## KPNA4, Importin subunit alpha, Bos taurus [C1JZ67]

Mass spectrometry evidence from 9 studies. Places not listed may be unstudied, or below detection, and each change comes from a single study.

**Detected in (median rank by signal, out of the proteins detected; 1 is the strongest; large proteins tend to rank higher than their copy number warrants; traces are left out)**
- MDBK cells | no. 740 of 3100 (1 study)
- MDBK cells (Bos taurus with Caprine alphaherpesvirus 1) | no. 760 of 3100 (1 study)
- submandibular gland | no. 890 of 3100 (1 study)
- skeletal muscle | no. 510 of 940 (1 study)
- rumen epithelium | no. 1000 of 3000 (1 study)
- testis | no. 1600 of 4400 (1 study)
- blastocyst | no. 1400 of 2300 (1 study)
- anterior pituitary | no. 2100 of 3800 (1 study)
- kidney | no. 2900 of 5200 (1 study)

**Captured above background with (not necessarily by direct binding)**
- immunoprecipitates from bovine testis | anti-alpha4s pull-down vs OX8 control antibody pull-down | 5.2-fold (n=4)